== Eukaryotic translation initiation factor 4 gamma 2 (EIF4G2) in Macaca fascicularis [A0A2K5TN81] ==

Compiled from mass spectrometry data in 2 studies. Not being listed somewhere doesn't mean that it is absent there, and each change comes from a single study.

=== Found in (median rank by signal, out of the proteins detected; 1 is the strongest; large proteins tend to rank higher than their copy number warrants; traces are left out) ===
  spinal cord [#1600 of 5200 (1 study)]
  cerebral cortex [#1700 of 5300 (1 study)]
  liver [#2100 of 4300 (1 study)]